Mycobacterium tuberculosis Rv3094c Hydroxylase [O05773]

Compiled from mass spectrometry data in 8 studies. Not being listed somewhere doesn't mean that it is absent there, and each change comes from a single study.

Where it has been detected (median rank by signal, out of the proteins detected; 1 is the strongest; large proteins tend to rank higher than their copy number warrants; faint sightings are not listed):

- cultured cells [rank 260 of 2500 (6 studies, 98 to 810)]

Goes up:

- Mycobacterium tuberculosis H37Rv cultures in Sauton's medium; zinc-limited vs zinc-replete medium: 26x (n=3)
- Mycobacterium tuberculosis H37Ra cells grown in 7H9 medium with OADC; corramycin (0.125x MIC, 5 d) vs DMSO: 1.6x (n=4)

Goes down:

- culture filtrate of Mycobacterium tuberculosis clinical isolate S169 cultures; acid stress pH 4.5 vs pH 6.5: 5.6x (n=3)